## Chlorocebus sabaeus Splicing factor 3b subunit 2 (SF3B2)

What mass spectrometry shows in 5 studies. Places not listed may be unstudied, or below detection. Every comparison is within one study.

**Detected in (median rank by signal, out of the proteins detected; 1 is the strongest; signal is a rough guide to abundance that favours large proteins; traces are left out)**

  Vero E6 cells (Chlorocebus sabaeus with Severe acute respiratory syndrome coronavirus 2)	rank 460 of 4300 (4 studies, 360 to 540)
  COS-7 cells	rank 720 of 7900 (1 study)
  Vero E6 cells	rank 920 of 5100 (2 studies, 380 to 1500)